## Nitisinone versus no treatment: cerebrospinal fluid metabolites in Hgd-knockout mice, positive-ion LC-MS

BALB/c mice lacking homogentisate 1,2-dioxygenase model alkaptonuria. Some were given nitisinone in their drinking water for six days and the others were left untreated. Nitisinone blocks 4-hydroxyphenylpyruvate dioxygenase, the step that feeds homogentisic acid formation, which causes tyrosine to build up in the body. Cerebrospinal fluid from the cisterna magna was compared by reversed-phase LC-QTOF-MS in positive mode.

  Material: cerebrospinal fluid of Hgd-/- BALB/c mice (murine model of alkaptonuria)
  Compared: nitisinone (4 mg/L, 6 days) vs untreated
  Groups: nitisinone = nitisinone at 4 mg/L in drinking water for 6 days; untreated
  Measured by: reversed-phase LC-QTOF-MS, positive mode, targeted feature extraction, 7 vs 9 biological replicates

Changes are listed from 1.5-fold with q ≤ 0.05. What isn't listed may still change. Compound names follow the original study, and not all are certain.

Of 159 compounds tested, 3 were higher and 1 lower in “nitisinone” than in “untreated”.

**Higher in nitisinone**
Molecule	Fold change	Consistent replicates	q
4-Hydroxyphenylacetic acid	9100-fold	7/7	2e-14
N-Acetyltyrosine	10-fold	7/7	4e-08
Tyrosine	6.9-fold	7/7	2e-11

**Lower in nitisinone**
Compound	Fold change	Consistent replicates	q
N-Acetylglutamic acid	1.7-fold	7/7	0.001

Tyrosine and metabolites derived from it, 4-hydroxyphenylacetic acid and N-acetyltyrosine, rise with treatment. This is the expected overflow when 4-hydroxyphenylpyruvate can no longer be converted to homogentisic acid. The very large fold for 4-hydroxyphenylacetic acid reflects a signal near the detection limit in untreated mice, so its size should not be read literally.